# Mus musculus Ceramide-1-phosphate transfer protein (Cptp)

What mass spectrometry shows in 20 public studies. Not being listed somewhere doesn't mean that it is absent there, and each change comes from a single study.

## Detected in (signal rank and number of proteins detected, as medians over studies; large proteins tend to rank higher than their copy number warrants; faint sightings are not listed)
• sperm [no. 2700 of 4600 (2 studies, 2500 to 2900)]
• striatum [no. 3600 of 7800 (1 study)]
• hypothalamus [no. 3900 of 7100 (2 studies, 3300 to 4400)]
• nucleus accumbens [no. 3500 of 5400 (1 study)]
• cerebellum [no. 4200 of 6900 (1 study)]
• hippocampus [no. 4400 of 7300 (3 studies, 3900 to 4800)]
• brain [no. 4500 of 7400 (7 studies, 2400 to 6600)]
• primary neurons [no. 6100 of 9200 (1 study)]

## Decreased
• membrane fraction of bone marrow cells from INR leukemic mice cultured ex vivo | methyl beta-cyclodextrin (6 h) vs vehicle | 1.8× (n=3)
• liver of mice | CDAHFD vs regular chow | 1.7× (n=6)